## 14,15-DHET

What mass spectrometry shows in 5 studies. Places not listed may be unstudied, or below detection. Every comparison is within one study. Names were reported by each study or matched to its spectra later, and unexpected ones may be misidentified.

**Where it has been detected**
- blood plasma (Homo sapiens)  1 study
- lung (Mus musculus)  1 study
- spleen (Mus musculus)  1 study
- colon (Mus musculus)  1 study

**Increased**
- 60 min after 90-minute run vs before run [plasma of young adult volunteers]: 1.6x (n=19)

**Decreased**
- depression symptoms vs no depression symptoms, in postmenopausal women [plasma of postmenopausal women]: 1.6x (n=31)